Title: Danio rerio npm1b Nucleophosmin [A0A8M2BKD3]

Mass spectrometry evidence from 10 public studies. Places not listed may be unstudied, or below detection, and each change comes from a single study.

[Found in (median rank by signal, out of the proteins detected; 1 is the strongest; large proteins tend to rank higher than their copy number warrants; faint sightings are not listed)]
• embryo [#700 of 4600 (2 studies, 420 to 980)]
• gut [#260 of 480 (1 study)]
• gastrointestinal tract [#540 of 1700 (1 study)]
• liver [#1200 of 5200 (1 study)]
• larva [#1400 of 6000 (1 study)]
• larval trunk [#1500 of 5700 (1 study)]
• endothelial cells [#990 of 2000 (1 study)]
• PAC2 cells [#1900 of 6400 (1 study)]
• atrium [#2500 of 5300 (1 study)]
• ventricle [#2700 of 5000 (1 study)]

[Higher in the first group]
• zebrafish PAC2 embryonic cell line cultured cells; day 28 (late stationary phase) vs day 4 (early exponential phase): 1.9-fold (n=3)
• zebrafish PAC2 embryonic cell line cultured cells; day 18 (early stationary phase) vs day 7 (mid-exponential phase): 1.7-fold (n=3)